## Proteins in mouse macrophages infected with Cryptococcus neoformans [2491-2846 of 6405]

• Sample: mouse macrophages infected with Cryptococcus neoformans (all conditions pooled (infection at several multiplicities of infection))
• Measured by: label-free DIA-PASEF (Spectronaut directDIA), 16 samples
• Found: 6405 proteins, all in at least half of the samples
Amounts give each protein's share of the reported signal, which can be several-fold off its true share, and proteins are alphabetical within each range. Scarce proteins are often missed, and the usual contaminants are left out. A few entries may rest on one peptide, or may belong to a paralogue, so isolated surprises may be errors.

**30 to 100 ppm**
• Phosphatidylserine lipase ABHD16A (Abhd16a)
• ADP-dependent glucokinase (Adpgk)
• Arf-GAP with GTPase, ANK repeat and PH domain-containing protein 3 (Agap3)
• A-kinase anchor protein 1, mitochondrial (Akap1)
• A-kinase anchor protein 8 (Akap8)
• tRNA endonuclease ANKZF1 (Ankzf1)
• AP-3 complex subunit mu-1 (Ap3m1)
• AP-3 complex subunit sigma-1 (Ap3s1)
• DNA dC->dU-editing enzyme APOBEC-3 (Apobec3)
• Brefeldin A-inhibited guanine nucleotide-exchange protein 2 (Arfgef2)
• Rho guanine nucleotide exchange factor 7 (Arhgef7)
• AT-rich interactive domain-containing protein 1A (Arid1a)
• ADP-ribosylation factor-like protein 6-interacting protein 4 (Arl6ip4)
• Cell death regulator Aven (Aven)
• B-cell lymphoma/leukemia 10 (Bcl10)
• UPF0696 protein C11orf68 homolog (Bles03)
• Bone marrow stromal antigen 2 (Bst2)
• Complement C4-B (C4b)
• Carnosine N-methyltransferase (Carnmt1)
• Borealin (Cdca8)
• Cyclin-dependent kinase 18 (Cdk18)
• Centrosomal protein of 170 kDa (Cep170)
• Chromatin assembly factor 1 subunit B (Chaf1b)
• Calcium homeostasis endoplasmic reticulum protein (Cherp)
• CLIP-associating protein 1 (Clasp1)
• Aerobic respiration-related protein, putative (CNA02670) from Cryptococcus neoformans
• Inosine-5'-monophosphate dehydrogenase (CNA04240) from Cryptococcus neoformans
• Ribosomal protein S11, putative (CNA06500) from Cryptococcus neoformans
• Suppressor of initiator codon mutations, putative (CNB05380) from Cryptococcus neoformans
• Ribosomal protein, putative (CNC00350) from Cryptococcus neoformans
• Mannosyltransferase (CNC03430) from Cryptococcus neoformans
• Rab/GTPase, putative (CNC04340) from Cryptococcus neoformans
• Peptidase M24 domain-containing protein (CND00750) from Cryptococcus neoformans
• Uncharacterized protein (CND01820) from Cryptococcus neoformans
• Aconitate hydratase, mitochondrial (CND02620) from Cryptococcus neoformans
• mRNA catabolism, nonsense-mediated-related protein, putative (CND05240) from Cryptococcus neoformans
• Aspartate--tRNA ligase, cytoplasmic (CND06300) from Cryptococcus neoformans
• Expressed protein (CNF02910) from Cryptococcus neoformans
• Small ribosomal subunit protein uS5 (CNF04150) from Cryptococcus neoformans
• Allergen, putative (CNF04420) from Cryptococcus neoformans
• 60S ribosomal protein L24 (L30), putative (CNG02920) from Cryptococcus neoformans
• Sec14 cytosolic factor, putative (CNG04130) from Cryptococcus neoformans
• MMS2, putative (CNJ02750) from Cryptococcus neoformans
• 2,3-bisphosphoglycerate-independent phosphoglycerate mutase (CNK00280) from Cryptococcus neoformans
• Protein disulfide-isomerase (CNM02410) from Cryptococcus neoformans
• Protein canopy homolog 4 (Cnpy4)
• CB1 cannabinoid receptor-interacting protein 1 (Cnrip1)
• Cytochrome c oxidase assembly factor 7 (Coa7)
• Oxygen-dependent coproporphyrinogen-III oxidase, mitochondrial (Cpox)
• Cleavage and polyadenylation specificity factor subunit 7 (Cpsf7)
• Protein disulfide isomerase Creld2 (Creld2)
• Crooked neck-like protein 1 (Crnkl1)
• RNA polymerase II subunit A C-terminal domain phosphatase (Ctdp1)
• CTTNBP2 N-terminal-like protein (Cttnbp2nl)
• NADH-cytochrome b5 reductase 3 (Cyb5r3)
• Cytochrome b-245 chaperone 1 (Cybc1)
• Cytochrome c1, heme protein, mitochondrial (Cyc1)
• Dolichyl-diphosphooligosaccharide--protein glycosyltransferase subunit DAD1 (Dad1)
• L-xylulose reductase (Dcxr)
• Probable ATP-dependent RNA helicase DDX52 (Ddx52)
• Probable ATP-dependent RNA helicase DDX56 (Ddx56)
• DENN domain-containing protein 4C (Dennd4c)
• Dihydroorotate dehydrogenase (quinone), mitochondrial (Dhodh)
• Dehydrogenase/reductase SDR family member 7 (Dhrs7)
• DIS3-like exonuclease 2 (Dis3l2)
• Dedicator of cytokinesis protein 1 (Dock1)
• Dedicator of cytokinesis protein 11 (Dock11)
• Protein DPCD (Dpcd)
• D-aminoacyl-tRNA deacylase 1 (Dtd1)
• Eukaryotic translation initiation factor 4 gamma 3 (Eif4g3)
• Protein 4.1 (Epb41)
• Epidermal growth factor receptor substrate 15 (Eps15)
• Epidermal growth factor receptor substrate 15-like 1 (Eps15l1)
• Erlin-2 (Erlin2)
• ERO1-like protein beta (Ero1b)
• Exocyst complex component 1 (Exoc1)
• Exocyst complex component 3 (Exoc3)
• Exocyst complex component 4 (Exoc4)
• Exosome complex component CSL4 (Exosc1)
• Exosome complex component RRP40 (Exosc3)
• Ezrin (Ezr)
• F-box only protein 22 (Fbxo22)
• Adrenodoxin, mitochondrial (Fdx1)
• Four and a half LIM domains protein 3 (Fhl3)
• Fragile X messenger ribonucleoprotein 1 (Fmr1)
• Protein farnesyltransferase/geranylgeranyltransferase type-1 subunit alpha (Fnta)
• FYN-binding protein 1 (Fyb1)
• Gamma-aminobutyric acid receptor-associated protein-like 2 (Gabarapl2)
• Glyceraldehyde-3-phosphate dehydrogenase, testis-specific (Gapdhs)
• FAD-linked sulfhydryl oxidase ALR (Gfer)
• DNA replication complex GINS protein SLD5 (Gins4)
• Golgi apparatus protein 1 (Glg1)
• Glycolipid transfer protein (Gltp)
• Golgi-associated PDZ and coiled-coil motif-containing protein (Gopc)
• Growth factor receptor-bound protein 2 (Grb2)
• Holocytochrome c-type synthase (Hccs)
• HIRA-interacting protein 3 (Hirip3)
• (3R)-3-hydroxyacyl-CoA dehydrogenase (Hsd17b8)
• Heat shock 70 kDa protein 14 (Hspa14)
• Serine protease HTRA2, mitochondrial (Htra2)
• Integrator complex subunit 1 (Ints1)
• Integrator complex subunit 9 (Ints9)
• Kinesin-like protein KIF1B (Kif1b)
• Kinesin light chain 1 (Klc1)
• Kelch domain-containing protein 4 (Klhdc4)
• Protein KTI12 homolog (Kti12)
• Serine beta-lactamase-like protein LACTB, mitochondrial (Lactb)
• Ragulator complex protein LAMTOR3 (Lamtor3)
• Ragulator complex protein LAMTOR5 (Lamtor5)
• Lipid droplet-associated hydrolase (Ldah)
• Legumain (Lgmn)
• Leukocyte immunoglobulin-like receptor subfamily B member 4A (Lilrb4a)
• Lipoprotein lipase (Lpl)
• U6 snRNA-associated Sm-like protein LSm2 (Lsm2)
• Dual specificity mitogen-activated protein kinase kinase 4 (Map2k4)
• Muscleblind-like protein 2 (Mbnl2)
• Calcium uniporter protein, mitochondrial (Mcu)
• Myocyte-specific enhancer factor 2A (Mef2a)
• eEF1A lysine and N-terminal methyltransferase (Mettl13)
• Mortality factor 4-like protein 1 (Morf4l1)
• Large ribosomal subunit protein bL19m (Mrpl19)
• Large ribosomal subunit protein mL45 (Mrpl45)
• Small ribosomal subunit protein bS18m (Mrps18c)
• Small ribosomal subunit protein uS3m (Mrps24)
• Small ribosomal subunit protein bS6m (Mrps6)
• Unconventional myosin-XVIIIa (Myo18a)
• N-alpha-acetyltransferase 35, NatC auxiliary subunit (Naa35)
• NAD(P)H-hydrate epimerase (Naxe)
• Nuclear cap-binding protein subunit 3 (Ncbp3)
• SH2/SH3 adapter protein Nck1 (Nck1)
• Protein NDRG1 (Ndrg1)
• NADH dehydrogenase [ubiquinone] iron-sulfur protein 4, mitochondrial (Ndufs4)
• NADH dehydrogenase [ubiquinone] iron-sulfur protein 8, mitochondrial (Ndufs8)
• NLR family member X1 (Nlrx1)
• Nucleolar complex protein 4 homolog (Noc4l)
• H/ACA ribonucleoprotein complex subunit 3 (Nop10)
• Ribosome biogenesis protein NOP53 (Nop53)
• NPC intracellular cholesterol transporter 1 (Npc1)
• Diphosphoinositol polyphosphate phosphohydrolase 1 (Nudt3)
• FMR1-interacting protein NUFIP2 (Nufip2)
• Nucleoporin NUP35 (Nup35)
• 2'-5'-oligoadenylate synthase 1A (Oas1a)
• OTU domain-containing protein 4 (Otud4)
• Deubiquitinase OTUD6B (Otud6b)
• Mitochondrial inner membrane protein OXA1L (Oxa1l)
• Platelet-activating factor acetylhydrolase IB subunit alpha1 (Pafah1b3)
• p21-activated protein kinase-interacting protein 1 (Pak1ip1)
• Mitochondrial import inner membrane translocase subunit TIM16 (Pam16)
• Poly(A)-specific ribonuclease PARN (Parn)
• Pyruvate carboxylase, mitochondrial (Pc)
• Protein pelota homolog (Pelo)
• Protein PET117 homolog, mitochondrial (Pet117)
• Geranylgeranyl transferase type-1 subunit beta (Pggt1b)
• Phosphorylated adapter RNA export protein (Phax)
• PHD finger protein 6 (Phf6)
• Phosphatidylinositol 4,5-bisphosphate 3-kinase catalytic subunit delta isoform (Pik3cd)
• Lysosomal phospholipase A and acyltransferase (Pla2g15)
• 1-phosphatidylinositol 4,5-bisphosphate phosphodiesterase beta-3 (Plcb3)
• Proteolipid protein 2 (Plp2)
• Plexin-B1 (Plxnb1)
• DNA polymerase delta subunit 3 (Pold3)
• Polymerase delta-interacting protein 3 (Poldip3)
• DNA-directed RNA polymerase II subunit RPB3 (Polr2c)
• DNA-directed RNA polymerases I, II, and III subunit RPABC2 (Polr2f)
• Inorganic pyrophosphatase 2, mitochondrial (Ppa2)
• Serine/threonine-protein phosphatase 4 catalytic subunit (Ppp4c)
• Serine/threonine-protein phosphatase 4 regulatory subunit 3A (Ppp4r3a)
• Pre-mRNA-splicing factor 38B (Prpf38b)
• Phosphoribosyl pyrophosphate synthase-associated protein 1 (Prpsap1)
• Protein PRRC2A (Prrc2a)
• Proteasome subunit beta type-3 (Psmb3)
• Pentatricopeptide repeat-containing protein 2, mitochondrial (Ptcd2)
• Prostaglandin G/H synthase 1 (Ptgs1)
• Tyrosine-protein phosphatase non-receptor type 7 (Ptpn7)
• Uncharacterized protein KIAA1143 homolog (Q8K039)
• UPF0235 protein C15orf40 homolog (Q9CRC3)
• Ras-related protein Rab-10 (Rab10)
• Ras-related protein Rab-8B (Rab8b)
• Rab GTPase-activating protein 1 (Rabgap1)
• RNA-binding protein 3 (Rbm3)
• RNA-binding protein 5 (Rbm5)
• Retinol-binding protein 3 (Rbp3)
• Receptor-interacting serine/threonine-protein kinase 3 (Ripk3)
• Replication protein A 32 kDa subunit (Rpa2)
• RNA polymerase II-associated protein 3 (Rpap3)
• Ribonuclease P protein subunit p38 (Rpp38)
• Ribonucleoside-diphosphate reductase subunit M2 (Rrm2)
• Reticulon-3 (Rtn3)
• RuvB-like helicase 2 (RVB2) from Cryptococcus neoformans
• Secretory carrier-associated membrane protein 3 (Scamp3)
• Lysosome membrane protein 2 (Scarb2)
• Protein scribble homolog (Scrib)
• Splicing factor 3A subunit 2 (Sf3a2)
• Endophilin-B1 (Sh3glb1)
• Sodium-coupled neutral amino acid transporter 7 (Slc38a7)
• SRA stem-loop-interacting RNA-binding protein, mitochondrial (Slirp)
• SWI/SNF-related matrix-associated actin-dependent regulator of chromatin subfamily E member 1 (Smarce1)
• U4/U6.U5 small nuclear ribonucleoprotein 27 kDa protein (Snrnp27)
• 13 kDa ribonucleoprotein-associated protein (SNU13) from Cryptococcus neoformans
• Sorting nexin-30 (Snx30)
• Cytospin-B (Specc1)
• SLIT-ROBO Rho GTPase-activating protein 2 (Srgap2)
• SRSF protein kinase 2 (Srpk2)
• Microtubule nucleation factor SSNA1 (Ssna1)
• Signal transducer and activator of transcription 5A (Stat5a)
• Serine/threonine-protein kinase 38 (Stk38)
• Syntaxin-binding protein 5 (Stxbp5)
• TBC1 domain family member 5 (Tbc1d5)
• F-box-like/WD repeat-containing protein TBL1X (Tbl1x)
• Testis-expressed protein 10 (Tex10)
• THO complex subunit 6 homolog (Thoc6)
• Transmembrane 9 superfamily member 4 (Tm9sf4)
• Mitochondrial import receptor subunit TOM20 homolog (Tomm20)
• E3 ubiquitin-protein ligase TRIM32 (Trim32)
• Pachytene checkpoint protein 2 homolog (Trip13)
• Telomerase RNA component interacting RNase (Trir)
• Pseudouridylate synthase TRUB1 (Trub1)
• Thymidylate synthase (Tyms)
• UDP-N-acetylhexosamine pyrophosphorylase (Uap1)
• Ubiquitin-like protein 4A (Ubl4a)
• Ubiquitin-like protein 5 (Ubl5)
• E3 ubiquitin-protein ligase UBR5 (Ubr5)
• Regulator of nonsense transcripts 2 (Upf2)
• Ubiquitin carboxyl-terminal hydrolase 48 (Usp48)
• U3 small nucleolar RNA-associated protein 6 homolog (Utp6)
• Vacuolar protein sorting-associated protein 26B (Vps26b)
• Vam6/Vps39-like protein (Vps39)
• WASH complex subunit 3 (Washc3)
• WASH complex subunit 5 (Washc5)
• WW domain-binding protein 11 (Wbp11)
• WD repeat-containing protein 11 (Wdr11)
• WD repeat-containing protein 3 (Wdr3)
• WD repeat-containing protein 89 (Wdr89)
• Protein wntless homolog (Wls)
• Pre-mRNA-splicing factor SYF1 (Xab2)
• X-ray repair cross-complementing protein 5 (Xrcc5)
• Palmitoyltransferase ZDHHC13 (Zdhhc13)
• Zinc finger RNA-binding protein (Zfr)

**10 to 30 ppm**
• ATP-binding cassette sub-family F member 3 (Abcf3)
• ADP-ribosylhydrolase ARH1 (Adprh)
• 1-acyl-sn-glycerol-3-phosphate acyltransferase epsilon (Agpat5)
• Anaphase-promoting complex subunit 7 (Anapc7)
• AP-2 complex subunit sigma (Ap2s1)
• Acylamino-acid-releasing enzyme (Apeh)
• MICOS complex subunit Mic26 (Apoo)
• MICOS complex subunit Mic27 (Apool)
• Arf-GAP with Rho-GAP domain, ANK repeat and PH domain-containing protein 1 (Arap1)
• Armadillo repeat-containing protein 10 (Armc10)
• ATP synthase peripheral stalk subunit F6, mitochondrial (Atp5pf)
• Beta-1,4-galactosyltransferase 1 (B4galt1)
• Bystin (Bysl)
• Coiled-coil domain-containing protein 88B (Ccdc88b)
• Cell division cycle protein 27 homolog (Cdc27)
• Pre-mRNA-processing factor 17 (Cdc40)
• Chloride intracellular channel protein 6 (Clic6/Clic5)
• 60s ribosomal protein l7, putative (CNA06360) from Cryptococcus neoformans
• Peptidyl-prolyl cis-trans isomerase (CNB01230) from Cryptococcus neoformans
• UTP--glucose-1-phosphate uridylyltransferase (CNC03700) from Cryptococcus neoformans
• Inositol-3-phosphate synthase (CNC06440) from Cryptococcus neoformans
• Adenosylhomocysteinase (CND00240) from Cryptococcus neoformans
• 40S ribosomal protein S25 (CNE01910) from Cryptococcus neoformans
• 60S ribosomal protein L6 (CNE03060) from Cryptococcus neoformans
• Fatty-acid synthase complex protein, putative (CNE04370) from Cryptococcus neoformans
• Clathrin/coatomer adaptor adaptin-like N-terminal domain-containing protein (CNF04870) from Cryptococcus neoformans
• Uncharacterized protein (CNG04230) from Cryptococcus neoformans
• Succinate dehydrogenase [ubiquinone] flavoprotein subunit, mitochondrial (CNI03270) from Cryptococcus neoformans
• Eukaryotic translation initiation factor 2C 2, putative (CNJ00490) from Cryptococcus neoformans
• rRNA 2'-O-methyltransferase fibrillarin (CNK00110) from Cryptococcus neoformans
• RNA-binding protein sce3, putative (CNK00210) from Cryptococcus neoformans
• Uncharacterized protein (CNL03960) from Cryptococcus neoformans
• Cytochrome b-c1 complex subunit 2, mitochondrial (CNL04470) from Cryptococcus neoformans
• Expressed protein (CNL05510) from Cryptococcus neoformans
• Catechol O-methyltransferase (Comt)
• Coronin-1B (Coro1b)
• Cleavage and polyadenylation specificity factor subunit 4 (Cpsf4)
• Cleavage stimulation factor subunit 1 (Cstf1)
• Transcriptional repressor CTCF (Ctcf)
• Cullin-2 (Cul2)
• Cullin-4A (Cul4a)
• ATP-dependent DNA helicase DDX11 (Ddx11)
• Dynein axonemal assembly factor 10 (Dnaaf10)
• DnaJ homolog subfamily B member 11 (Dnajb11)
• Dynein light chain Tctex-type 1 (Dynlt1)
• EEF1A lysine methyltransferase 1 (Eef1akmt1)
• Electron transfer flavoprotein-ubiquinone oxidoreductase, mitochondrial (Etfdh)
• Exosome complex component RRP41 (Exosc4)
• Histone-lysine N-methyltransferase EZH2 (Ezh2)
• Acyl-CoA 6-desaturase (Fads2)
• Guanine nucleotide-binding protein-like 3-like protein (Gnl3l)
• Glutamate-rich WD repeat-containing protein 1 (Grwd1)
• HAUS augmin-like complex subunit 5 (Haus5)
• BTB/POZ domain-containing protein KCTD12 (Kctd12)
• Importin subunit alpha-4 (Kpna3)
• Lysosomal acid lipase/cholesteryl ester hydrolase (Lipa)
• m-AAA protease-interacting protein 1, mitochondrial (Maip1)
• Mitochondrial assembly of ribosomal large subunit protein 1 (Malsu1)
• Alpha-mannosidase 2 (Man2a1)
• Methylcrotonoyl-CoA carboxylase beta chain, mitochondrial (Mccc2)
• MAPK regulated corepressor interacting protein 2 (Mcrip2)
• Mediator of RNA polymerase II transcription subunit 17 (Med17)
• RNA N(6)-adenosine-methyltransferase METTL16 (Mettl16)
• tRNA N(3)-cytidine methyltransferase METTL6 (Mettl6)
• Microfibrillar-associated protein 1A (Mfap1a/Mfap1b)
• Ubiquitin carboxyl-terminal hydrolase MINDY-3 (Mindy3)
• Protein MIS12 homolog (Mis12)
• 3-mercaptopyruvate sulfurtransferase (Mpst)
• Large ribosomal subunit protein uL18m (Mrpl18)
• Large ribosomal subunit protein uL23m (Mrpl23)
• Methionine synthase (Mtr)
• NAD kinase (Nadk)
• NHL repeat-containing protein 2 (Nhlrc2)
• Protein NipSnap homolog 3B (Nipsnap3b)
• Nicotinamide/nicotinic acid mononucleotide adenylyltransferase 1 (Nmnat1)
• Ribosyldihydronicotinamide dehydrogenase [quinone] (Nqo2)
• Cytosolic Fe-S cluster assembly factor NUBP1 (Nubp1)
• Protein numb homolog (Numb)
• Protein O-GlcNAcase (Oga)
• Programmed cell death protein 6 (Pdcd6)
• Membrane-associated progesterone receptor component 1 (Pgrmc1)
• DNA-directed RNA polymerases I, II, and III subunit RPABC1 (Polr2e)
• DNA-directed RNA polymerase III subunit RPC3 (Polr3c)
• Peptidyl-prolyl cis-trans isomerase-like 3 (Ppil3)
• Protein phosphatase 1 regulatory subunit 21 (Ppp1r21)
• Peptidylprolyl isomerase domain and WD repeat-containing protein 1 (Ppwd1)
• 5'-AMP-activated protein kinase subunit gamma-1 (Prkag1)
• Prolyl-tRNA synthetase associated domain-containing protein 1 (Prorsd1)
• N-acetyltaurine hydrolase (Pter)
• Rab11 family-interacting protein 5 (Rab11fip5)
• mRNA export factor (Rae1)
• RNA-binding protein 26 (Rbm26)
• Regulator of microtubule dynamics protein 3 (Rmdn3)
• Ribonuclease H2 subunit B (Rnaseh2b)
• Regulation of nuclear pre-mRNA domain-containing protein 1A (Rprd1a)
• Protein transport protein Sec61 subunit alpha isoform 1 (Sec61a1)
• Nucleoporin SEH1 (Seh1l)
• Endophilin-B2 (Sh3glb2)
• Long-chain fatty acid transport protein 1 (Slc27a1)
• Synaptosomal-associated protein 23 (Snap23)
• Steroid receptor RNA activator 1 (Sra1)
• Signal recognition particle 14 kDa protein (Srp14)
• Signal transducer and activator of transcription 3 (Stat3)
• Double-stranded RNA-binding protein Staufen homolog 1 (Stau1)
• SUN domain-containing protein 2 (Sun2)
• TBC1 domain family member 22A (Tbc1d22a)
• TBC1 domain family member 23 (Tbc1d23)
• Tubulin-specific chaperone C (Tbcc)
• Tyrosyl-DNA phosphodiesterase 1 (Tdp1)
• Mitochondrial import inner membrane translocase subunit Tim22 (Timm22)
• TP53-binding protein 1 (Tp53bp1)
• Uroporphyrinogen-III synthase (Uros)
• U3 small nucleolar RNA-associated protein 25 homolog (Utp25)
• Vacuolar protein sorting-associated protein 4A (Vps4a)
• WD repeat and FYVE domain-containing protein 2 (Wdfy2)
• WD repeat- and FYVE domain-containing protein 4 (Wdfy4)
• Threonylcarbamoyl-AMP synthase (Yrdc)
• Zinc finger CCCH domain-containing protein 4 (Zc3h4)